== COL6A3, Collagen type VI alpha 3 chain, Canis lupus ==

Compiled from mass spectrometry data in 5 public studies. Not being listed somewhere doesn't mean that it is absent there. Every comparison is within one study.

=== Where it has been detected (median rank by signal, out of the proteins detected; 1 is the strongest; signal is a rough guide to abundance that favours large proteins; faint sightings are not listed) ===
* mammary tumor; no. 5 of 2000 (1 study)
* mammary gland stroma; no. 9 of 160 (1 study)
* bone; no. 11 of 110 (1 study)
* cerebrospinal fluid; no. 450 of 1000 (1 study)

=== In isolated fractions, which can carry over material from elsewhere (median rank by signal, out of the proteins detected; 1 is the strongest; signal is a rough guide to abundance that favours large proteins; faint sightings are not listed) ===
* cerebrospinal fluid, extracellular vesicles; no. 100 of 1300 (1 study)
* cerebrospinal fluid, SEC fraction 4; no. 110 of 1100 (1 study)
* adipose-derived mesenchymal stem cells, culture medium; no. 100 of 770 (1 study)
* cerebrospinal fluid, SEC fraction 5; no. 260 of 1200 (1 study)

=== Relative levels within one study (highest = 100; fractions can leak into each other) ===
* fractions of cerebrospinal fluid: extracellular vesicles 100, SEC fraction 4 81, SEC fraction 5 15, whole 5, down to depleted of abundant proteins 5

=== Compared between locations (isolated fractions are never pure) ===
* SEC fraction 3 (EV-enriched) vs intact CSF, in pooled cerebrospinal fluid from dogs: 19× higher (n=3)
* SEC fraction 3 vs SEC fraction 5, in pooled cerebrospinal fluid from dogs: 4.8× higher (n=3)